**Fkbp9 (peptidylprolyl isomerase), Cricetulus griseus**

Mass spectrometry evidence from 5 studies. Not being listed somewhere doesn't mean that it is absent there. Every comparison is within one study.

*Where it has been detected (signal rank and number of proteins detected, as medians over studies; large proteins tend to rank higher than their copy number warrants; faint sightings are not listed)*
  CHO-K1GS cells	#170 of 4700 (1 study)
  CHO-K1 cells	#240 of 3700 (4 studies, 120 to 490)

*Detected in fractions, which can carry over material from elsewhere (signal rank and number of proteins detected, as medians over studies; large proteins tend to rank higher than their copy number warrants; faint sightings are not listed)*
  CHO cells, culture medium	#340 of 1400 (1 study)

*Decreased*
  stationary phase (168 h) vs exponential growth phase (96 h) [non-antibody-producing CHO-K1GS cells grown in shake-flask culture]: 1.7-fold (n=4)

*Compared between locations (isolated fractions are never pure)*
  small extracellular vesicles vs microvesicles, late death phase [Cricetulus griseus CHO-K1 cells]: quantified only in EV late death (n=2)